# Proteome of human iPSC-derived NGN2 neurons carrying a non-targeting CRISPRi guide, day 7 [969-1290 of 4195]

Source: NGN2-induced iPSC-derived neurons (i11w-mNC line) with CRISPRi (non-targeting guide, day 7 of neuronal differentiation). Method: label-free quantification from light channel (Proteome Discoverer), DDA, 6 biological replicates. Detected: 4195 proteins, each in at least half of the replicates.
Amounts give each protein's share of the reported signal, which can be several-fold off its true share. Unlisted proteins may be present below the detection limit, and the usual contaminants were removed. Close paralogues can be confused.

969. PAPSS1  0.017%
970. NDUFB10  0.017%
971. UBE2I  0.016%
972. EXOC8  0.016%
973. THSD7A  0.016%
974. EEF1B2  0.016%
975. CPNE1  0.016%
976. DIABLO  0.016%
977. UBAP2L  0.016%
978. CTBP1  0.016%
979. TFG  0.016%
980. NANS  0.016%
981. CNP  0.016%
982. FLOT1  0.016%
983. SNCA  0.016%
984. TFAM  0.016%
985. PDAP1  0.016%
986. XPOT  0.016%
987. SLC25A1  0.016%
988. PTPA  0.016%
989. ATP5MF  0.016%
990. AP3M1  0.016%
991. SEC23A  0.016%
992. ACP1  0.016%
993. TXNRD1  0.016%
994. ECH1  0.016%
995. TMEM126A  0.016%
996. DDX21  0.016%
997. PACSIN2  0.016%
998. ATP5MG  0.016%
999. SUCLG1  0.016%
1000. GGH  0.016%
1001. OXSR1  0.016%
1002. GATD3B  0.016%
1003. SNAP91  0.016%
1004. RPL29  0.016%
1005. PSMB3  0.016%
1006. TUBAL3  0.016%
1007. NEO1  0.016%
1008. EIF4E  0.016%
1009. SARNP  0.016%
1010. SF1  0.016%
1011. RAC1  0.016%
1012. USP24  0.016%
1013. KIF1A  0.016%
1014. NAV1  0.016%
1015. CCAR1  0.016%
1016. TXNDC17  0.016%
1017. MYO1B  0.015%
1018. EIF3J  0.015%
1019. PPIL1  0.015%
1020. RDH11  0.015%
1021. RRBP1  0.015%
1022. GLRX3  0.015%
1023. TECR  0.015%
1024. CRTAP  0.015%
1025. NDUFS3  0.015%
1026. PRKRA  0.015%
1027. CAPN1  0.015%
1028. ATAT1  0.015%
1029. GPRIN3  0.015%
1030. MANF  0.015%
1031. PSAP  0.015%
1032. SUPT5H  0.015%
1033. CDC37  0.015%
1034. ABCE1  0.015%
1035. MLEC  0.015%
1036. PSMB7  0.015%
1037. ANXA2  0.015%
1038. GRB2  0.015%
1039. GTF2E1  0.015%
1040. PITPNB  0.015%
1041. RAE1  0.015%
1042. RPL7L1  0.015%
1043. SLC4A8  0.015%
1044. NCDN  0.015%
1045. NDUFA9  0.015%
1046. ROBO2  0.015%
1047. ALDH2  0.015%
1048. CADM1  0.015%
1049. NDUFA10  0.015%
1050. HCFC1  0.015%
1051. RAB5B  0.015%
1052. SEC13  0.015%
1053. ANKFY1  0.015%
1054. RPLP2  0.015%
1055. PPM1G  0.015%
1056. HSPB1  0.015%
1057. CTNND2  0.015%
1058. USP47  0.015%
1059. ATXN2L  0.015%
1060. SNRPA1  0.015%
1061. ENAH  0.015%
1062. ATL1  0.015%
1063. CNBP  0.015%
1064. CAP2  0.015%
1065. CCT6B  0.015%
1066. CPSF6  0.015%
1067. CRABP2  0.015%
1068. NAA15  0.014%
1069. SLC25A6  0.014%
1070. EEA1  0.014%
1071. DPP3  0.014%
1072. VTA1  0.014%
1073. CNOT1  0.014%
1074. AP1G1  0.014%
1075. MTCL3  0.014%
1076. SYP  0.014%
1077. IDH3A  0.014%
1078. ATP6V1E1  0.014%
1079. DDX18  0.014%
1080. SH3BGRL3  0.014%
1081. RBM10  0.014%
1082. KIF21A  0.014%
1083. MYG1  0.014%
1084. DCXR  0.014%
1085. ATP2B1  0.014%
1086. ACSL4  0.014%
1087. KLC2  0.014%
1088. UQCRFS1  0.014%
1089. ASMTL  0.014%
1090. FUNDC2  0.014%
1091. ARID3A  0.014%
1092. APEH  0.014%
1093. MAP3K4  0.014%
1094. EIF2B2  0.014%
1095. PGLS  0.014%
1096. AK3  0.014%
1097. ACADVL  0.014%
1098. PGM1  0.014%
1099. TCAF1  0.014%
1100. UNC45A  0.014%
1101. LRRC57  0.014%
1102. PDCD6  0.014%
1103. GSK3A  0.014%
1104. TCEA1  0.014%
1105. AFG3L2  0.014%
1106. GSTM2  0.014%
1107. CTSB  0.014%
1108. AGRN  0.014%
1109. ATP5IF1  0.014%
1110. APRT  0.014%
1111. NUP133  0.014%
1112. FADS2  0.014%
1113. RAD50  0.014%
1114. PRKAR2B  0.013%
1115. NUP160  0.013%
1116. PPP2R2A  0.013%
1117. PPP1CB  0.013%
1118. BRIX1  0.013%
1119. HADH  0.013%
1120. PCK2  0.013%
1121. TIGAR  0.013%
1122. SUN1  0.013%
1123. RRP9  0.013%
1124. TRMT10C  0.013%
1125. PSMA2  0.013%
1126. PLEC  0.013%
1127. COPS3  0.013%
1128. SYNJ1  0.013%
1129. GSTO1  0.013%
1130. STAU2  0.013%
1131. GBA1  0.013%
1132. GLB1  0.013%
1133. COG1  0.013%
1134. TTLL12  0.013%
1135. DYNLL2  0.013%
1136. GRK2  0.013%
1137. XPO7  0.013%
1138. DYNLT1  0.013%
1139. LSM14B  0.013%
1140. GPS1  0.013%
1141. TMEFF1  0.013%
1142. CSNK2B  0.013%
1143. LUC7L3  0.013%
1144. EPM2AIP1  0.013%
1145. DYNLL1  0.013%
1146. TMX1  0.013%
1147. CISD1  0.013%
1148. ELOC  0.013%
1149. NUFIP2  0.013%
1150. FLT3  0.013%
1151. PFKL  0.013%
1152. ADNP  0.013%
1153. RHOA  0.013%
1154. DHCR24  0.013%
1155. RAI14  0.013%
1156. ASNS  0.013%
1157. PABPN1  0.013%
1158. PIN1  0.013%
1159. CBX8  0.012%
1160. PRPF40A  0.012%
1161. CYP51A1  0.012%
1162. CHTOP  0.012%
1163. SRPRB  0.012%
1164. PITPNA  0.012%
1165. EIF4H  0.012%
1166. RAB21  0.012%
1167. GPX4  0.012%
1168. RAB18  0.012%
1169. KPNA2  0.012%
1170. NUCKS1  0.012%
1171. SNRPA  0.012%
1172. FXR1  0.012%
1173. ZMPSTE24  0.012%
1174. ELAPOR2  0.012%
1175. PRXL2A  0.012%
1176. SON  0.012%
1177. EIF3G  0.012%
1178. BCR  0.012%
1179. TOMM22  0.012%
1180. TAF15  0.012%
1181. PPP1R9B  0.012%
1182. LRP1  0.012%
1183. CYC1  0.012%
1184. NAMPT  0.012%
1185. MAPT  0.012%
1186. ECI1  0.012%
1187. BPNT1  0.012%
1188. CAT  0.012%
1189. ZNF326  0.012%
1190. COPG2  0.012%
1191. SRRM1  0.012%
1192. CMPK1  0.012%
1193. PPP3CA  0.012%
1194. PEPD  0.012%
1195. EIF1AX  0.012%
1196. EIF3H  0.012%
1197. LAMP1  0.012%
1198. RPSA  0.012%
1199. ATP5PD  0.012%
1200. MTA2  0.012%
1201. TMED2  0.012%
1202. COX6C  0.012%
1203. SURF4  0.012%
1204. MARCKSL1  0.012%
1205. PDS5B  0.012%
1206. GSR  0.012%
1207. COX7A2  0.012%
1208. BOLA2  0.012%
1209. SRSF5  0.012%
1210. DNM2  0.012%
1211. DNAJB11  0.012%
1212. NXN  0.012%
1213. ARF5  0.012%
1214. HMGN1  0.012%
1215. BAIAP2  0.012%
1216. ZFR  0.012%
1217. RBFOX2  0.012%
1218. STUB1  0.011%
1219. CSNK2A2  0.011%
1220. GAPVD1  0.011%
1221. NDRG4  0.011%
1222. FBLL1  0.011%
1223. CENPV  0.011%
1224. NAT10  0.011%
1225. NDUFB9  0.011%
1226. MAGED2  0.011%
1227. SNRNP40  0.011%
1228. MAP4K4  0.011%
1229. GNAQ  0.011%
1230. SLC2A3  0.011%
1231. RABGAP1  0.011%
1232. CIRBP  0.011%
1233. LSM6  0.011%
1234. FERMT2  0.011%
1235. UQCR10  0.011%
1236. PKN1  0.011%
1237. RPS29  0.011%
1238. ARID1B  0.011%
1239. YLPM1  0.011%
1240. SCARB2  0.011%
1241. RAB11B  0.011%
1242. POLR2B  0.011%
1243. CAD  0.011%
1244. TM9SF2  0.011%
1245. PCCB  0.011%
1246. SMCHD1  0.011%
1247. MEGF8  0.011%
1248. SRP54  0.011%
1249. XPO5  0.011%
1250. XPNPEP1  0.011%
1251. DHCR7  0.011%
1252. BLVRA  0.011%
1253. MAPRE2  0.011%
1254. MAP6  0.011%
1255. DDX3X  0.011%
1256. TIMM50  0.011%
1257. AKAP9  0.011%
1258. TJP1  0.011%
1259. UBTF  0.011%
1260. RAB4A  0.011%
1261. DNAJC7  0.011%
1262. CBR4  0.011%
1263. RAB1A  0.011%
1264. RBM25  0.011%
1265. SDCBP  0.011%
1266. GNA13  0.011%
1267. CRACD  0.011%
1268. MPRIP  0.011%
1269. CELF1  0.011%
1270. AP3S1  0.011%
1271. PTBP2  0.011%
1272. SRSF6  0.011%
1273. PYCR1  0.011%
1274. MMUT  0.011%
1275. RCC1  0.011%
1276. TMSB4X  0.011%
1277. RAB5C  0.011%
1278. FHL1  0.011%
1279. GTPBP4  0.011%
1280. NCSTN  0.011%
1281. ACSL3  0.011%
1282. DCTN2  0.011%
1283. MOGS  0.011%
1284. ARHGAP35  0.01%
1285. THYN1  0.01%
1286. TPM3  0.01%
1287. UBE2K  0.01%
1288. HECTD4  0.01%
1289. CPVL  0.01%
1290. RPA1  0.01%